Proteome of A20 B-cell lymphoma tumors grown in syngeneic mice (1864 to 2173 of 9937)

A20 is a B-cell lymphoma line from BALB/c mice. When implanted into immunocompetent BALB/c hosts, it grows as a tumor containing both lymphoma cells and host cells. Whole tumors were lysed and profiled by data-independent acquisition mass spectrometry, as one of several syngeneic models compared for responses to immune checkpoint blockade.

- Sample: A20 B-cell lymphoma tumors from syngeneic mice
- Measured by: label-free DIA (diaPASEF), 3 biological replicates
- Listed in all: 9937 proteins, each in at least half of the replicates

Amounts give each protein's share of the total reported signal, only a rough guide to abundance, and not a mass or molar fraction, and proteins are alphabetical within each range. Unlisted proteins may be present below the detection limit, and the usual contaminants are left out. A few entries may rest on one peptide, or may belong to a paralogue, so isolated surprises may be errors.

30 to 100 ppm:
Gene	Protein
Abcb6	ATP-binding cassette sub-family B member 6
Abcb8	Mitochondrial potassium channel ATP-binding subunit
Abhd16a	Phosphatidylserine lipase ABHD16A
Adam10	Disintegrin and metalloproteinase domain-containing protein 10
Afg3l1	Mitochondrial inner membrane m-AAA protease component AFG3L1
Ago2	Protein argonaute-2
Ahcyl2	Putative adenosylhomocysteinase 3
Aimp1	Aminoacyl tRNA synthase complex-interacting multifunctional protein 1
Aldh1a2	Retinal dehydrogenase 2
Aldh3a2	Aldehyde dehydrogenase family 3 member A2
Alg10b	Dol-P-Glc:Glc(2)Man(9)GlcNAc(2)-PP-Dol alpha-1,2-glucosyltransferase
Ampd2	AMP deaminase 2
Ap2a2	AP-2 complex subunit alpha-2
Apoa4	Apolipoprotein A-IV
Apoe	Apolipoprotein E
Arhgap1	Rho GTPase-activating protein 1
Atp6v1c1	V-type proton ATPase subunit C 1
Aurkb	Aurora kinase B
Baz1b	Tyrosine-protein kinase BAZ1B
Bcl2l11	Bcl-2-like protein 11
Bcl2l13	Bcl-2-like protein 13
Bgn	Biglycan
Bin1	Myc box-dependent-interacting protein 1
Blvra	Biliverdin reductase A
Ca2	Carbonic anhydrase 2
Casp3	Caspase-3
Cavin1	Caveolae-associated protein 1
Cbr1	Carbonyl reductase [NADPH] 1
Cbx5	Chromobox protein homolog 5
Ccdc47	PAT complex subunit CCDC47
Cd2bp2	CD2 antigen cytoplasmic tail-binding protein 2
Cd44	CD44 antigen
Cd47	Leukocyte surface antigen CD47
Cd82	CD82 antigen
Cdc37	Hsp90 co-chaperone Cdc37
Cdc40	Pre-mRNA-processing factor 17
Cdc7	Cell division cycle 7-related protein kinase
Cdk6	Cyclin-dependent kinase 6
Celf1	CUGBP Elav-like family member 1
Celf2	CUGBP Elav-like family member 2
Chchd4	Mitochondrial intermembrane space import and assembly protein 40
Chp1	Calcineurin B homologous protein 1
Ckap5	Cytoskeleton-associated protein 5
Cldn10	Claudin-10
Clpb	Mitochondrial disaggregase
Cmtm7	CKLF-like MARVEL transmembrane domain-containing protein 7
Cnot10	CCR4-NOT transcription complex subunit 10
Cnst	Consortin
Coasy	Bifunctional coenzyme A synthase
Col4a1	Collagen alpha-1(IV) chain
Copg2	Coatomer subunit gamma-2
Cops2	COP9 signalosome complex subunit 2
Cops3	COP9 signalosome complex subunit 3
Cops5	COP9 signalosome complex subunit 5
Cpsf1	Cleavage and polyadenylation specificity factor subunit 1
Cpsf7	Cleavage and polyadenylation specificity factor subunit 7
Crat	Carnitine O-acetyltransferase
Ctsc	Dipeptidyl peptidase 1
Cul5	Cullin-5
Cxcr4	C-X-C chemokine receptor type 4
Dctn2	Dynactin subunit 2
Ddi2	Protein DDI1 homolog 2
Ddrgk1	DDRGK domain-containing protein 1
Ddx49	Probable ATP-dependent RNA helicase DDX49
Ddx51	ATP-dependent RNA helicase DDX51
Dgkh	Diacylglycerol kinase eta
Dhx30	ATP-dependent RNA helicase DHX30
Dnaja4	DnaJ homolog subfamily A member 4
Dnajc10	DnaJ homolog subfamily C member 10
Dnajc2	DnaJ homolog subfamily C member 2
Dnph1	5-hydroxymethyl-dUMP N-hydrolase
Dpf2	Zinc finger protein ubi-d4
Dync1i2	Cytoplasmic dynein 1 intermediate chain 2
Ebp	3-beta-hydroxysteroid-Delta(8),Delta(7)-isomerase
Eci1	Enoyl-CoA delta isomerase 1, mitochondrial
Ehd4	EH domain-containing protein 4
Eif4b	Eukaryotic translation initiation factor 4B
Eif5	Eukaryotic translation initiation factor 5
Elp1	Elongator complex protein 1
Elp3	Elongator complex protein 3
Emb	Embigin
Eml4	Echinoderm microtubule-associated protein-like 4
Eps15	Epidermal growth factor receptor substrate 15
Evl	Ena/VASP-like protein
Exosc10	Exosome complex component 10
Exosc7	Exosome complex exonuclease RRP42
Exosc8	Exosome complex component RRP43
F13a1	Coagulation factor XIII A chain
Faah	Fatty-acid amide hydrolase 1
Faf1	FAS-associated factor 1
Fahd2a	Oxaloacetate tautomerase Fahd2a, mitochondrial
FAM120A	Constitutive coactivator of PPAR-gamma-like protein 1
Fcf1	rRNA-processing protein FCF1 homolog
Fnbp1	Formin-binding protein 1
Fyttd1	UAP56-interacting factor
Gabarapl2	Gamma-aminobutyric acid receptor-associated protein-like 2
Gc	Vitamin D-binding protein
Gca	Grancalcin
Gemin5	Gem-associated protein 5
Gfer	FAD-linked sulfhydryl oxidase ALR
Gfpt1	Glutamine--fructose-6-phosphate aminotransferase [isomerizing] 1
Glyr1	Cytokine-like nuclear factor N-PAC
Gng4	Guanine nucleotide-binding protein G(I)/G(S)/G(O) subunit gamma-4
Gng5	Guanine nucleotide-binding protein G(I)/G(S)/G(O) subunit gamma-5
Gorasp2	Golgi reassembly-stacking protein 2
Grk2	Beta-adrenergic receptor kinase 1
Gtf2b	Transcription initiation factor IIB
H2az1/H2az2	Histone H2A.Z
Hacd3	Very-long-chain (3R)-3-hydroxyacyl-CoA dehydratase 3
Hax1	HCLS1-associated protein X-1
Hk2	Hexokinase-2
Hmgcl	Hydroxymethylglutaryl-CoA lyase, mitochondrial
Hmgcs1	Hydroxymethylglutaryl-CoA synthase, cytoplasmic
Hmox1	Heme oxygenase 1
Hpca	Neuron-specific calcium-binding protein hippocalcin
Hsdl1	Inactive hydroxysteroid dehydrogenase-like protein 1
Ifi35	Interferon-induced 35 kDa protein homolog
Ighg2a	Immunoglobulin heavy constant gamma 2A
Ighm	Immunoglobulin heavy constant mu
Ikzf3	Zinc finger protein Aiolos
Ilkap	Integrin-linked kinase-associated serine/threonine phosphatase 2C
Ints11	Integrator complex subunit 11
Ipo11	Importin-11
Isy1	Pre-mRNA-splicing factor ISY1 homolog
Itgax	Integrin alpha-X
Itpa	Inosine triphosphate pyrophosphatase
Kif2c	Kinesin-like protein KIF2C
Klhdc4	Kelch domain-containing protein 4
Klrg2	Killer cell lectin-like receptor subfamily G member 2
Kmt2d	Histone-lysine N-methyltransferase 2D
Kpna6	Importin subunit alpha-7
Lama4	Laminin subunit alpha-4
Lasp1	LIM and SH3 domain protein 1
Ldah	Lipid droplet-associated hydrolase
Lig1	DNA ligase 1
Map2k1	Dual specificity mitogen-activated protein kinase kinase 1
Mapk3	Mitogen-activated protein kinase 3
Mecr	Enoyl-[acyl-carrier-protein] reductase, mitochondrial
Mettl16	RNA N(6)-adenosine-methyltransferase METTL16
Mgst1	Microsomal glutathione S-transferase 1
Mical1	[F-actin]-monooxygenase MICAL1
Mix23	Protein MIX23
Mpc2	Mitochondrial pyruvate carrier 2
Mpz	Myelin protein P0
Mrpl11	Large ribosomal subunit protein uL11m
Mrpl13	Large ribosomal subunit protein uL13m
Mrpl15	Large ribosomal subunit protein uL15m
Mrpl2	Large ribosomal subunit protein uL2m
Mrpl24	Large ribosomal subunit protein uL24m
Mrpl28	Large ribosomal subunit protein bL28m
Mrpl43	Large ribosomal subunit protein mL43
Mrpl47	Large ribosomal subunit protein uL29m
Mrpl49	Large ribosomal subunit protein mL49
Mrps18a	Large ribosomal subunit protein mL66
Mrps18b	Small ribosomal subunit protein mS40
Mrps25	Small ribosomal subunit protein mS25
Mrps35	Small ribosomal subunit protein mS35
Mta1	Metastasis-associated protein MTA1
Mycbp2	E3 ubiquitin-protein ligase MYCBP2
Mydgf	Myeloid-derived growth factor
Myo1e	Unconventional myosin-Ie
Ncapd2	Condensin complex subunit 1
Ncbp2	Nuclear cap-binding protein subunit 2
Ncf1	Neutrophil cytosol factor 1
Ndufa3	NADH dehydrogenase [ubiquinone] 1 alpha subcomplex subunit 3
Ndufa6	NADH dehydrogenase [ubiquinone] 1 alpha subcomplex subunit 6
Nemp1	Nuclear envelope integral membrane protein 1
Ngdn	Neuroguidin
Nherf1	Na(+)/H(+) exchange regulatory cofactor NHE-RF1
Nme4	Nucleoside diphosphate kinase, mitochondrial
Nnt	NAD(P) transhydrogenase, mitochondrial
Noc4l	Nucleolar complex protein 4 homolog
Nt5c	5'(3')-deoxyribonucleotidase, cytosolic type
Nudt16l1	Tudor-interacting repair regulator protein
Osbp	Oxysterol-binding protein 1
Oxa1l	Mitochondrial inner membrane protein OXA1L
Oxsr1	Serine/threonine-protein kinase OSR1
Paf1	RNA polymerase II-associated factor 1 homolog
Pals2	Protein PALS2
Parn	Poly(A)-specific ribonuclease PARN
Pbrm1	Protein polybromo-1
Pcmt1	Protein-L-isoaspartate(D-aspartate) O-methyltransferase
Pcyt2	Ethanolamine-phosphate cytidylyltransferase
Pdhx	Pyruvate dehydrogenase protein X component, mitochondrial
Pdk1	[Pyruvate dehydrogenase (acetyl-transferring)] kinase isozyme 1, mitochondrial
Pfdn1	Prefoldin subunit 1
Pfdn5	Prefoldin subunit 5
Pitpna	Phosphatidylinositol transfer protein alpha isoform
Plrg1	Pleiotropic regulator 1
Plxnb2	Plexin-B2
Pola1	DNA polymerase alpha catalytic subunit
Polr1a	DNA-directed RNA polymerase I subunit RPA1
Polr2d	DNA-directed RNA polymerase II subunit RPB4
Polr2e	DNA-directed RNA polymerases I, II, and III subunit RPABC1
Postn	Periostin
Ppil4	Peptidyl-prolyl cis-trans isomerase-like 4
Ppip5k2	Inositol hexakisphosphate and diphosphoinositol-pentakisphosphate kinase 2
Ppme1	Protein phosphatase methylesterase 1
Ppp4c	Serine/threonine-protein phosphatase 4 catalytic subunit
Ppp6c	Serine/threonine-protein phosphatase 6 catalytic subunit
Ppp6r3	Serine/threonine-protein phosphatase 6 regulatory subunit 3
Prc1	Protein regulator of cytokinesis 1
Prkacb	cAMP-dependent protein kinase catalytic subunit beta
Prpf31	U4/U6 small nuclear ribonucleoprotein Prp31
Psmg2	Proteasome assembly chaperone 2
Ptpn1	Tyrosine-protein phosphatase non-receptor type 1
Pum1	Pumilio homolog 1
Pum2	Pumilio homolog 2
Rab5b	Ras-related protein Rab-5B
Rala	Ras-related protein Ral-A
Ralb	Ras-related protein Ral-B
Ranbp3	Ran-binding protein 3
Rap2a	Ras-related protein Rap-2a
Rbm10	RNA-binding protein 10
Rbm17	Splicing factor 45
Rbm4	RNA-binding protein 4
Rcn1	Reticulocalbin-1
Rdh11	Retinol dehydrogenase 11
Rida	2-iminobutanoate/2-iminopropanoate deaminase
Rnmt	mRNA cap guanine-N(7) methyltransferase
Romo1	Reactive oxygen species modulator 1
Rps6ka3	Ribosomal protein S6 kinase alpha-3
Rras2	Ras-related protein R-Ras2
Rrm2	Ribonucleoside-diphosphate reductase subunit M2
Rrm2b	Ribonucleoside-diphosphate reductase subunit M2 B
RTRAF	RNA transcription, translation and transport factor protein
S100a13	Protein S100-A13
Scaf8	SR-related and CTD-associated factor 8
Sel1l	Protein sel-1 homolog 1
Serpina1c	Alpha-1-antitrypsin 1-3
Sft2d2	Vesicle transport protein SFT2B
Sfxn3	Sideroflexin-3
Sin3a	Paired amphipathic helix protein Sin3a
Skic8	Superkiller complex protein 8
Slc25a10	Mitochondrial dicarboxylate carrier
Slc25a22	Mitochondrial glutamate carrier 1
Slc30a4	Probable proton-coupled zinc antiporter SLC30A4
Slc30a7	Zinc transporter 7
Slc35b2	Adenosine 3'-phospho 5'-phosphosulfate transporter 1
Slc38a1	Sodium-coupled neutral amino acid symporter 1
Slc39a10	Zinc transporter ZIP10
Smarca2	SWI/SNF-related matrix-associated actin-dependent regulator of chromatin subfamily A member 2
Smarce1	SWI/SNF-related matrix-associated actin-dependent regulator of chromatin subfamily E member 1
Snx1	Sorting nexin-1
Son	Protein SON
Sp100	Nuclear autoantigen Sp-100
Spag7	Sperm-associated antigen 7
Sqstm1	Sequestosome-1
Srp14	Signal recognition particle 14 kDa protein
Srp68	Signal recognition particle subunit SRP68
Srrm1	Serine/arginine repetitive matrix protein 1
Ssu72	RNA polymerase II subunit A C-terminal domain phosphatase SSU72
Stat3	Signal transducer and activator of transcription 3
Stat5b	Signal transducer and activator of transcription 5B
Stxbp2	Syntaxin-binding protein 2
Stxbp3	Syntaxin-binding protein 3
Sumo1	Small ubiquitin-related modifier 1
Supt4h1a/Supt4h1b	Transcription elongation factor SPT4-A
Supv3l1	ATP-dependent RNA helicase SUPV3L1, mitochondrial
Surf6	Surfeit locus protein 6
Syf2	Pre-mRNA-splicing factor SYF2
Synj2bp	Synaptojanin-2-binding protein
Syvn1	E3 ubiquitin-protein ligase synoviolin
Tapbpl	Tapasin-related protein
Tbl2	Transducin beta-like protein 2
Tbrg4	FAST kinase domain-containing protein 4
Tgoln1	Trans-Golgi network integral membrane protein 1
Thoc5	THO complex subunit 5 homolog
Thop1	Thimet oligopeptidase
Thumpd1	THUMP domain-containing protein 1
Thumpd3	tRNA (guanine(6)-N(2))-methyltransferase THUMP3
Timm22	Mitochondrial import inner membrane translocase subunit Tim22
Tiprl	TIP41-like protein
Tmem11	Transmembrane protein 11, mitochondrial
Tmem160	Transmembrane protein 160
Tmem161b	Transmembrane protein 161B
Tmem165	Putative divalent cation/proton antiporter TMEM165
Tmem209	Transmembrane protein 209
Tmem97	Sigma intracellular receptor 2
Tmx2	Thioredoxin-related transmembrane protein 2
Tomm5	Mitochondrial import receptor subunit TOM5 homolog
Tpd52	Tumor protein D52
Trex1	Three-prime repair exonuclease 1
Trip12	E3 ubiquitin-protein ligase TRIP12
Trmt2a	tRNA (uracil-5-)-methyltransferase homolog A
Tsfm	Elongation factor Ts, mitochondrial
Twf2	Twinfilin-2
Txndc17	Thioredoxin domain-containing protein 17
Uap1l1	UDP-N-acetylhexosamine pyrophosphorylase-like protein 1
Ube2e3	Ubiquitin-conjugating enzyme E2 E3
Ubl4a	Ubiquitin-like protein 4A
Ufd1	Ubiquitin recognition factor in ER-associated degradation protein 1
Urb1	Nucleolar pre-ribosomal-associated protein 1
Usp39	Ubiquitin carboxyl-terminal hydrolase 39
Usp9x	Ubiquitin carboxyl-terminal hydrolase 9X
Utp3	Something about silencing protein 10
Vamp8	Vesicle-associated membrane protein 8
Vav3	Guanine nucleotide exchange factor VAV3
Vkorc1l1	Vitamin K epoxide reductase complex subunit 1-like protein 1
Vps25	Vacuolar protein-sorting-associated protein 25
Vti1b	Vesicle transport through interaction with t-SNAREs homolog 1B
Wdr5	WD repeat-containing protein 5
Wdr91	WD repeat-containing protein 91
Xpo7	Exportin-7
Xpot	Exportin-T
Xrcc1	DNA repair protein XRCC1
Ythdc1	YTH domain-containing protein 1
Zc3h11a	Zinc finger CCCH domain-containing protein 11A
Zc3hav1	Zinc finger CCCH-type antiviral protein 1
Zpr1	Zinc finger protein ZPR1